## Gallus gallus DHX8 – RNA helicase [A0A1D5P3Z4]

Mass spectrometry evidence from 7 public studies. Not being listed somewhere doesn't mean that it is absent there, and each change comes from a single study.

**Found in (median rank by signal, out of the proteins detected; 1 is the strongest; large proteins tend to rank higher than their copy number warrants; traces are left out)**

* bursa of Fabricius (Gallus gallus with Reticuloendotheliosis virus)  no. 1100 of 5600 (1 study)
* DT40 cells  no. 2000 of 5100 (2 studies, 1600 to 2300)
* chondrogenic micromass culture  no. 2700 of 5900 (1 study)
* midbrain  no. 3600 of 5800 (1 study)

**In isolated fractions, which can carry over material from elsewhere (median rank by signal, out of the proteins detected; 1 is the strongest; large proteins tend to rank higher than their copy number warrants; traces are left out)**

* DT40 cells, chromatin  no. 820 of 4200 (1 study)

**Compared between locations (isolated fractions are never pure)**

* Gallus gallus embryo cells; migrasomes (trypsin) vs cell body: 1.4× higher (n=2)

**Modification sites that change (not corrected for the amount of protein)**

* S422 phosphorylation (A0A1D5P3Z4): chicken embryos (blastoderm); 4 h incubation at 37.8 °C vs diapause: 1.4× higher (n=3)